Mus musculus Ncstn (Nicastrin) (entries 1 to 190 of 381)

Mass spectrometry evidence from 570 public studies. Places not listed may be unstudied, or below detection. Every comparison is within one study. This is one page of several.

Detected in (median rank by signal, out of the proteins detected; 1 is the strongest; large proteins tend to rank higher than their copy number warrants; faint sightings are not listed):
mast cells [rank 270 of 6600 (1 study)]
primary neurons [rank 420 of 9200 (1 study)]
Hoxb8-derived neutrophils [rank 390 of 3900 (1 study)]
N9 microglia [rank 650 of 6300 (1 study)]
lymph node fibroblastic reticular cells [rank 450 of 2800 (1 study)]
feces (microbial community with Mus musculus) [rank 260 of 750 (1 study)]
J774A.1 cells [rank 740 of 5900 (1 study)]
NSC-34 cells [rank 780 of 6300 (1 study)]
intestine [rank 920 of 7600 (3 studies, 860 to 1600)]
hepatoma cells [rank 980 of 8600 (1 study)]
cortical cultures [rank 700 of 4200 (1 study)]
cortical cultures (Mus musculus with Human alphaherpesvirus 1) [rank 700 of 4100 (1 study)]
late 2-cell embryo [rank 800 of 5200 (2 studies, 670 to 930)]
distal colon [rank 880 of 6000 (1 study)]
late 1-cell embryo [rank 830 of 5200 (2 studies, 640 to 1000)]
Hoxb8 progenitor cells [rank 800 of 4800 (1 study)]
pancreatic cancer cells [rank 980 of 7100 (1 study)]
cortical astrocytes [rank 950 of 6500 (1 study)]
activated T cells [rank 580 of 2300 (1 study)]
kidney glomerulus [rank 1100 of 8800 (1 study)]
intestinal epithelial cells [rank 1100 of 7300 (1 study)]
podocytes [rank 910 of 5500 (2 studies, 570 to 1300)]
small intestine epithelium [rank 810 of 4200 (2 studies, 760 to 870)]
proximal colon [rank 980 of 5900 (1 study)]
colon epithelium (Mus musculus with Citrobacter rodentium) [rank 1000 of 6300 (1 study)]
germinal vesicle oocytes [rank 810 of 3800 (2 studies, 700 to 910)]
hippocampal neurons [rank 1200 of 7300 (2 studies, 870 to 1400)]
MEF cells [rank 970 of 5100 (1 study)]
feces [rank 320 of 560 (2 studies, 84 to 560)]
macrophages [rank 1000 of 5500 (2 studies, 430 to 1600)]
MIN6 cells [rank 1100 of 5600 (2 studies, 640 to 1500)]
liver-recruited macrophages [rank 970 of 4600 (1 study)]
GT1-7 cells [rank 870 of 3700 (1 study)]
4-cell embryo [rank 820 of 3300 (2 studies, 760 to 880)]
oocytes [rank 860 of 3600 (4 studies, 470 to 4000)]
gonadal white adipocytes [rank 1300 of 7600 (1 study)]
3T3-L1 adipocytes [rank 790 of 3000 (1 study)]
nucleus pulposus [rank 950 of 4300 (1 study)]
C2C12 cells [rank 1100 of 6100 (2 studies, 1100 to 1200)]
MII oocytes [rank 1100 of 5200 (3 studies, 550 to 1400)]
alveolar macrophages [rank 950 of 4000 (1 study)]
KP-1 cells [rank 910 of 3600 (1 study)]
pancreatic epithelial cells [rank 1100 of 5400 (1 study)]
Hoxb8-derived macrophages [rank 1100 of 5100 (2 studies, 1000 to 1200)]
ileum [rank 960 of 3800 (2 studies, 950 to 970)]
paw skin [rank 1300 of 6900 (2 studies, 1000 to 1600)]
cecal submucosal edema [rank 710 of 2100 (1 study)]
tenocytes [rank 1300 of 6200 (1 study)]
cardiac outflow tract [rank 1300 of 6200 (1 study)]
BMA3.1A7 cells [rank 1200 of 5500 (1 study)]
orthotopic ovarian tumor [rank 500 of 930 (1 study)]
splenic red pulp macrophages [rank 1300 of 6400 (1 study)]
bone marrow-derived macrophages [rank 980 of 3600 (13 studies, middle half 830 to 1200)]
pancreas [rank 1400 of 7000 (3 studies, 980 to 2200)]
intestinal crypt (Paneth cell-enriched) [rank 520 of 1000 (1 study)]
morula [rank 1100 of 4300 (2 studies, 950 to 1300)]
preosteoclasts [rank 1300 of 5600 (1 study)]
cultured microglia [rank 1500 of 7000 (1 study)]
RAW264.7 cells [rank 1200 of 4900 (5 studies, 820 to 2400)]
femur [rank 1400 of 6200 (1 study)]
KPK cells [rank 1100 of 3700 (1 study)]
intestinal crypts [rank 1100 of 3800 (2 studies, 280 to 1900)]
γδT17 cells [rank 1400 of 6100 (1 study)]
inhibitory forebrain neurons [rank 1100 of 3800 (1 study)]
hematopoietic progenitor cells [rank 1500 of 6600 (1 study)]
Neuro-2a cells [rank 1300 of 5200 (4 studies, 900 to 2300)]
gonadal white adipose tissue [rank 600 of 1000 (1 study)]
bone marrow [rank 1600 of 7600 (2 studies, 1500 to 1700)]
cultured hippocampal neurons [rank 1200 of 4400 (1 study)]
colon epithelial cells [rank 1300 of 4700 (5 studies, 960 to 1900)]
forearm bone [rank 1500 of 6400 (1 study)]
pelvis [rank 1500 of 6100 (1 study)]
aortic arch [rank 780 of 1700 (1 study)]
visceral adipose tissue [rank 1500 of 6300 (2 studies, 1100 to 2000)]
intestinal organoids [rank 1300 of 4600 (3 studies, 1100 to 1300)]
metaphase II oocytes [rank 780 of 1600 (1 study)]
intestinal villus [rank 620 of 1000 (1 study)]
C2C12 myotubes [rank 1200 of 3600 (3 studies, 590 to 2000)]
AML12 cells [rank 1300 of 4100 (3 studies, 950 to 1400)]
lineage-negative bone marrow cells [rank 1300 of 4000 (1 study)]
ovary [rank 1700 of 6900 (2 studies, 1400 to 1900)]
jejunum [rank 1500 of 5400 (3 studies, 580 to 1800)]
lung tumor [rank 1500 of 5500 (1 study)]
primary myoblasts [rank 1500 of 5000 (2 studies, 1400 to 1600)]
blood myeloid cells [rank 1600 of 6000 (1 study)]
pancreatic islets [rank 1800 of 7200 (4 studies, 1400 to 2400)]
gastric epithelial cells [rank 1400 of 4400 (1 study)]
small intestine [rank 1700 of 6900 (1 study)]
8-cell embryo [rank 790 of 1400 (3 studies, 740 to 970)]
granulosa cells [rank 1200 of 3200 (1 study)]
cytotoxic T cells [rank 1700 of 6600 (5 studies, 1500 to 3800)]
sperm [rank 1400 of 4200 (3 studies, 1100 to 1500)]
microglia [rank 1700 of 6000 (9 studies, middle half 1500 to 2000)]
thymus [rank 1900 of 7900 (2 studies, 1500 to 2400)]
calvarial osteoblasts [rank 1500 of 4800 (1 study)]
blood basophils [rank 1300 of 3700 (1 study)]
superior mesenteric artery [rank 1100 of 2400 (1 study)]
back skin dermis [rank 960 of 1900 (1 study)]
saliva [rank 1200 of 2700 (1 study)]
cancer-associated fibroblasts [rank 1700 of 5500 (1 study)]
liver endothelial cells [rank 1400 of 4100 (1 study)]
lung [rank 1700 of 5800 (17 studies, middle half 1500 to 2600)]
B16 cells [rank 1700 of 5600 (1 study)]
pericytes [rank 1600 of 5000 (1 study)]
spinal cord stem cell cultures [rank 2000 of 7700 (1 study)]
calvaria [rank 1500 of 4600 (1 study)]
fibroblasts [rank 2000 of 7900 (1 study)]
bone marrow neutrophils [rank 1500 of 4000 (3 studies, 1300 to 2000)]
thoracic aorta [rank 2000 of 7900 (1 study)]
embryo [rank 1700 of 5400 (2 studies, 950 to 2400)]
hippocampal slice culture [rank 980 of 1800 (1 study)]
spinal cord neural stem cells [rank 1700 of 5400 (1 study)]
peritoneal macrophages [rank 1900 of 6800 (1 study)]
BV-2 cells [rank 1800 of 6100 (4 studies, 1200 to 3400)]
colon [rank 1500 of 3900 (9 studies, middle half 1400 to 1700)]
bone marrow-derived macrophages (Mus musculus with Mycobacterium avium) [rank 1100 of 2100 (1 study)]
bEnd.3 cells [rank 1700 of 5300 (2 studies, 1700 to 1800)]
embryonic fibroblasts [rank 1800 of 5500 (23 studies, middle half 1200 to 2300)]
LM3 cells [rank 1800 of 5800 (1 study)]
activated B cells [rank 2100 of 7800 (2 studies, 2100 to 2200)]
subcutaneous white adipose tissue [rank 1900 of 6100 (3 studies, 1700 to 2200)]
Ba/F3 cells [rank 1700 of 4900 (3 studies, 1600 to 1800)]
subcutaneous adipose tissue [rank 1900 of 6200 (2 studies, 1600 to 2200)]
leukemia stem cells [rank 1900 of 6100 (2 studies, 1900 to 2000)]
Hoxb8-FL cells [rank 1300 of 2600 (1 study)]
hepatocytes [rank 1600 of 3900 (5 studies, 1200 to 2000)]
Y1 cells [rank 1500 of 3400 (1 study)]
kidney tubules [rank 1900 of 6100 (2 studies, 1900 to 2000)]
IMG microglial cells [rank 2200 of 7700 (2 studies, 1900 to 2400)]
2-cell embryo [rank 1100 of 1800 (2 studies, 750 to 1400)]
AML cells [rank 1900 of 5600 (1 study)]
testis [rank 1800 of 5200 (9 studies, middle half 1500 to 2200)]
sciatic nerve [rank 2000 of 6400 (5 studies, 1300 to 2800)]
epididymal white adipose tissue [rank 2100 of 6700 (2 studies, 1600 to 2500)]
natural killer cells [rank 1700 of 4600 (2 studies, 1000 to 2400)]
dorsal root ganglion [rank 2300 of 7900 (3 studies, 2200 to 2800)]
lung fibroblasts [rank 2200 of 7100 (1 study)]
cerebrospinal fluid [rank 1400 of 2800 (1 study)]
1-cell embryo [rank 1200 of 2000 (2 studies, 760 to 1500)]
skin fibroblasts [rank 1900 of 5400 (1 study)]
pulmonary artery smooth muscle cells [rank 1200 of 2200 (1 study)]
gonadal adipose tissue [rank 2100 of 6400 (1 study)]
cortex [rank 2000 of 5400 (2 studies, 1100 to 2800)]
bone marrow-derived dendritic cells [rank 1400 of 2900 (2 studies, 1400 to 1500)]
TtT/GF cells [rank 1200 of 2000 (1 study)]
cerebral microvessels [rank 1300 of 2300 (1 study)]
astrocytes [rank 2200 of 6800 (2 studies, 1500 to 3000)]
spleen [rank 2200 of 6300 (12 studies, middle half 1900 to 2400)]
neuroblastoma tumor [rank 2500 of 8200 (2 studies, 2300 to 2700)]
lung neutrophils [rank 1700 of 4000 (2 studies, 1500 to 2000)]
Pfa1 embryonic fibroblasts [rank 1500 of 2800 (1 study)]
glomerulus [rank 1800 of 4200 (5 studies, 1000 to 3500)]
glomerular endothelial cells [rank 1800 of 4000 (1 study)]
skin [rank 1500 of 2700 (3 studies, 1300 to 1500)]
CLU177 cells [rank 1800 of 4100 (1 study)]
adipose tissue [rank 2300 of 6500 (1 study)]
head [rank 2200 of 5800 (1 study)]
thalamus [rank 2700 of 8800 (1 study)]
monocytic MDSCs [rank 1300 of 1900 (1 study)]
Hepa 1-6 cells [rank 2300 of 6100 (2 studies, 1500 to 3100)]
dorsal root ganglion macrophages [rank 1300 of 1900 (1 study)]
induced regulatory T cells [rank 1800 of 3800 (1 study)]
tail tendon [rank 1400 of 2300 (1 study)]
ear dermis [rank 1300 of 2000 (1 study)]
T-cell blasts [rank 1900 of 4100 (1 study)]
retina [rank 2300 of 6100 (5 studies, 1800 to 2900)]
activated splenocytes [rank 2100 of 5000 (1 study)]
synovial fluid [rank 1300 of 2000 (1 study)]
mesangial cells [rank 1700 of 3500 (1 study)]
cortical neurons [rank 2100 of 5200 (8 studies, middle half 1200 to 2800)]
somites [rank 2600 of 7500 (1 study)]
MutuDC cells [rank 2400 of 6400 (1 study)]
glomeruli [rank 3000 of 9700 (1 study)]
muscle satellite cells [rank 1600 of 2700 (1 study)]
immortalized bone marrow-derived macrophages [rank 2300 of 5700 (2 studies, 1200 to 3300)]
fetal liver HSPCs [rank 1800 of 3800 (1 study)]
stomach [rank 2600 of 7700 (3 studies, 1800 to 3400)]
T cells [rank 2400 of 6100 (3 studies, 2200 to 3600)]
aorta [rank 2000 of 4400 (3 studies, 1900 to 2300)]
spinal cord macrophages [rank 2800 of 8400 (1 study)]
reprogrammed hepatocytes [rank 1900 of 3800 (1 study)]
bone marrow monocytes [rank 1900 of 4100 (1 study)]
liver sinusoidal endothelial cells [rank 2500 of 6500 (1 study)]
large intestine [rank 2600 of 7300 (1 study)]
brain endothelial cells [rank 2100 of 4900 (4 studies, 1900 to 2500)]
neural stem cells [rank 2000 of 4000 (3 studies, 1900 to 2000)]
muscle stem cells [rank 2400 of 5900 (2 studies, 2000 to 2800)]
CD4+ T cells [rank 2600 of 7100 (5 studies, 2000 to 3200)]
liver [rank 2300 of 5300 (65 studies, middle half 1900 to 2700)]
RAW264.7 cells (Mus musculus with Streptococcus suis) [rank 1700 of 2800 (1 study)]